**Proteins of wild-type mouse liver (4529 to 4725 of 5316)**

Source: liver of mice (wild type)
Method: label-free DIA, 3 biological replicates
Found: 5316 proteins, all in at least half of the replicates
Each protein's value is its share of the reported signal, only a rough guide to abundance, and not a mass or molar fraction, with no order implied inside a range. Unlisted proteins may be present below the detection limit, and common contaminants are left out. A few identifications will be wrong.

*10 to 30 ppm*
gene name	name
Abcd4	Lysosomal cobalamin transporter ABCD4
Acbd6	Acyl-CoA-binding domain-containing protein 6
Acnat1	Acyl-coenzyme A amino acid N-acyltransferase 1
Adar	Double-stranded RNA-specific adenosine deaminase
Alg3	Dol-P-Man:Man(5)GlcNAc(2)-PP-Dol alpha-1,3-mannosyltransferase
Alkbh7	Alpha-ketoglutarate-dependent dioxygenase alkB homolog 7, mitochondrial
Anks1a	Ankyrin repeat and SAM domain-containing protein 1A
Ano10	Anoctamin-10
Bag4	BAG family molecular chaperone regulator 4
Baz1b	Tyrosine-protein kinase BAZ1B
Bud31	Protein BUD31 homolog
Ccdc141	Coiled-coil domain-containing protein 141
Cdc42ep4	Cdc42 effector protein 4
Cfdp1	Craniofacial development protein 1
Cfp	Properdin
Cnot9	CCR4-NOT transcription complex subunit 9
Cpd	Carboxypeptidase D
Ctbs	Di-N-acetylchitobiase
Cyp17a1	Steroid 17-alpha-hydroxylase/17,20 lyase
Dcaf13	DDB1- and CUL4-associated factor 13
Ddx24	ATP-dependent RNA helicase DDX24
Ddx31	ATP-dependent DNA helicase DDX31
Dennd2b	DENN domain-containing protein 2B
Dhx32	Putative pre-mRNA-splicing factor ATP-dependent RNA helicase DHX32
Dnaja4	DnaJ homolog subfamily A member 4
Dnajc16	DnaJ homolog subfamily C member 16
Dock10	Dedicator of cytokinesis protein 10
Ehd2	EH domain-containing protein 2
Eif4e3	Eukaryotic translation initiation factor 4E type 3
Elp5	Elongator complex protein 5
Etfbkmt	Electron transfer flavoprotein beta subunit lysine methyltransferase
Evl	Ena/VASP-like protein
Fbxo3	F-box only protein 3
Ghdc	GH3 domain-containing protein
Gla	Alpha-galactosidase A
Gpatch2	G patch domain-containing protein 2
Gpn1	GPN-loop GTPase 1
Hck	Tyrosine-protein kinase HCK
Ifi35	Interferon-induced 35 kDa protein homolog
Ifrd2	Interferon-related developmental regulator 2
Igfbp7	Insulin-like growth factor-binding protein 7
Itih5	Inter-alpha-trypsin inhibitor heavy chain H5
Kif3b	Kinesin-like protein KIF3B
Las1l	Ribosomal biogenesis protein LAS1L
Lipe	Hormone-sensitive lipase
Magi3	Membrane-associated guanylate kinase, WW and PDZ domain-containing protein 3
Mcm2	DNA replication licensing factor MCM2
Mettl13	eEF1A lysine and N-terminal methyltransferase
Mettl15	12S rRNA N(4)-cytidine methyltransferase METTL15
Mto1	5-taurinomethyluridine-[tRNA] synthase subunit MTO1, mitochondrial
Myo19	Unconventional myosin-XIX
Nat9	Alpha/beta-tubulin-N-acetyltransferase 9
Ncoa5	Nuclear receptor coactivator 5
Notch2	Neurogenic locus notch homolog protein 2
Nup188	Nucleoporin NUP188
Pdcd2	Programmed cell death protein 2
Peak1	Inactive tyrosine-protein kinase PEAK1
Plscr1	Phospholipid scramblase 1
Polr2e	DNA-directed RNA polymerases I, II, and III subunit RPABC1
Ppm1l	Protein phosphatase 1L
Prmt7	Protein arginine N-methyltransferase 7
Ptpn3	Tyrosine-protein phosphatase non-receptor type 3
Q9CYI0	Protein Njmu-R1
Rad50	DNA repair protein RAD50
Ralgapa2	Ral GTPase-activating protein subunit alpha-2
Ranbp9	Ran-binding protein 9
Rfc3	Replication factor C subunit 3
Riok1	Serine/threonine-protein kinase RIO1
Rnaseh2a	Ribonuclease H2 subunit A
Rpp30	Ribonuclease P protein subunit p30
Smad4	Mothers against decapentaplegic homolog 4
Steep1	STING ER exit protein
Stk25	Serine/threonine-protein kinase 25
Stk39	STE20/SPS1-related proline-alanine-rich protein kinase
Stx2	Syntaxin-2
Sun1	SUN domain-containing protein 1
Tecpr1	Tectonin beta-propeller repeat-containing protein 1
Tmem41a	Transmembrane protein 41A
Trub2	Pseudouridylate synthase TRUB2, mitochondrial
Tsr3	18S rRNA aminocarboxypropyltransferase
Tuba8	Tubulin alpha-8 chain
Utp15	U3 small nucleolar RNA-associated protein 15 homolog
Vps28	Vacuolar protein sorting-associated protein 28 homolog
Vrk3	Serine/threonine-protein kinase VRK3
Zbtb7b	Zinc finger and BTB domain-containing protein 7B

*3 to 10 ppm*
gene	description
Abhd18	Protein ABHD18
Abr	Active breakpoint cluster region-related protein
Acsm2	Acyl-coenzyme A synthetase ACSM2, mitochondrial
Adam10	Disintegrin and metalloproteinase domain-containing protein 10
Alg6	Dolichyl pyrophosphate Man9GlcNAc2 alpha-1,3-glucosyltransferase
Alkbh6	Probable RNA/DNA demethylase ALKBH6
Ap4e1	AP-4 complex subunit epsilon-1
Arhgap29	Rho GTPase-activating protein 29
Asns	Asparagine synthetase [glutamine-hydrolyzing]
Atp6ap1	V-type proton ATPase subunit S1
Avl9	Late secretory pathway protein AVL9 homolog
Ccdc127	Coiled-coil domain-containing protein 127
Ccny	Cyclin-Y
Cep43	Centrosomal protein 43
Clec16a	Protein CLEC16A
Clec2d	C-type lectin domain family 2 member D
Cnot11	CCR4-NOT transcription complex subunit 11
Cyp2c55	Cytochrome P450 2C55
Daam1	Disheveled-associated activator of morphogenesis 1
Ddx52	Probable ATP-dependent RNA helicase DDX52
Ddx54	ATP-dependent RNA helicase DDX54
Dennd1a	DENN domain-containing protein 1A
Dimt1	Dimethyladenosine transferase
Dnajb6	DnaJ homolog subfamily B member 6
Dnajc28	DnaJ homolog subfamily C member 28
Dnmt1	DNA (cytosine-5)-methyltransferase 1
Dst	Dystonin
Dus2	tRNA-dihydrouridine(20) synthase [NAD(P)+]-like
Engase	Cytosolic endo-beta-N-acetylglucosaminidase
Entpd2	Ectonucleoside triphosphate diphosphohydrolase 2
Erbin	Erbin
Ercc2	General transcription and DNA repair factor IIH helicase subunit XPD
Erf	ETS domain-containing transcription factor ERF
Fam120b	Constitutive coactivator of peroxisome proliferator-activated receptor gamma
Fcer1g	High affinity immunoglobulin epsilon receptor subunit gamma
Frk	Tyrosine-protein kinase FRK
Gimap8	GTPase IMAP family member 8
Gkap1	G kinase-anchoring protein 1
Gltp	Glycolipid transfer protein
Gp1ba	Platelet glycoprotein Ib alpha chain
Gpatch8	G patch domain-containing protein 8
Gtpbp10	GTP-binding protein 10
Herc6	E3 ISG15--protein ligase Herc6
Hmgcr	3-hydroxy-3-methylglutaryl-coenzyme A reductase
Ighg1	Ig gamma-1 chain C region secreted form
Inpp4a	Inositol polyphosphate-4-phosphatase type I A
Ints10	Integrator complex subunit 10
Ints2	Integrator complex subunit 2
Ip6k1	Inositol hexakisphosphate kinase 1
Ireb2	Iron-responsive element-binding protein 2
Jmjd7	Bifunctional peptidase and (3S)-lysyl hydroxylase Jmjd7
Klhdc7a	Kelch domain-containing protein 7A
Lpcat2	Lysophosphatidylcholine acyltransferase 2
Mapda	N6-Methyl-AMP deaminase
Mme	Neprilysin
Mnat1	CDK-activating kinase assembly factor MAT1
Mpo	Myeloperoxidase
Msh6	DNA mismatch repair protein Msh6
Mtmr3	Phosphatidylinositol-3,5-bisphosphate 3-phosphatase MTMR3
Mul1	Mitochondrial ubiquitin ligase activator of NFKB 1
Myef2	Myelin expression factor 2
Myo5b	Unconventional myosin-Vb
Naa10	N-alpha-acetyltransferase 10
Nab1	NGFI-A-binding protein 1
Nelfb	Negative elongation factor B
Pafah1b3	Platelet-activating factor acetylhydrolase IB subunit alpha1
Pbrm1	Protein polybromo-1
Pcnt	Pericentrin
Pex26	Peroxisome assembly protein 26
Plekhf2	Pleckstrin homology domain-containing family F member 2
Pom121	Nuclear envelope pore membrane protein POM 121
Ppil3	Peptidyl-prolyl cis-trans isomerase-like 3
Prc1	Protein regulator of cytokinesis 1
Rab12	Ras-related protein Rab-12
Raet1d	Retinoic acid early-inducible protein 1-delta
Rasa3	Ras GTPase-activating protein 3
Rbfox2	RNA binding protein fox-1 homolog 2
Rbm34	RNA-binding protein 34
Rc3h1	Roquin-1
Rcn3	Reticulocalbin-3
Rgs10	Regulator of G-protein signaling 10
Rint1	RAD50-interacting protein 1
Rnf11	RING finger protein 11
rp9	Retinitis pigmentosa 9 protein homolog
Rps6ka4	Ribosomal protein S6 kinase alpha-4
Rtp4	Receptor-transporting protein 4
Sik3	Serine/threonine-protein kinase SIK3
Sirpa	Tyrosine-protein phosphatase non-receptor type substrate 1
Skap2	Src kinase-associated phosphoprotein 2
Slc25a33	Solute carrier family 25 member 33
Snip1	Smad nuclear-interacting protein 1
Sra1	Steroid receptor RNA activator 1
Srpk2	SRSF protein kinase 2
Stard13	StAR-related lipid transfer protein 13
Stk11	Serine/threonine-protein kinase STK11
Tango6	Transport and Golgi organization protein 6 homolog
Tdrd3	Tudor domain-containing protein 3
Tmem143	Transmembrane protein 143
Tmem30b	Cell cycle control protein 50B
Tpd52l1	Tumor protein D53
Trim7	E3 ubiquitin-protein ligase TRIM7
Ttc27	Tetratricopeptide repeat protein 27
Ttc7b	Tetratricopeptide repeat protein 7B
Tyk2	Non-receptor tyrosine-protein kinase TYK2
Ube2e3	Ubiquitin-conjugating enzyme E2 E3
Upf2	Regulator of nonsense transcripts 2
Utp20	Small subunit processome component 20 homolog
Vezt	Vezatin
Wdr45b	WD repeat domain phosphoinositide-interacting protein 3
Wdr83	WD repeat domain-containing protein 83
Wipf3	WAS/WASL-interacting protein family member 3
Xiap	E3 ubiquitin-protein ligase XIAP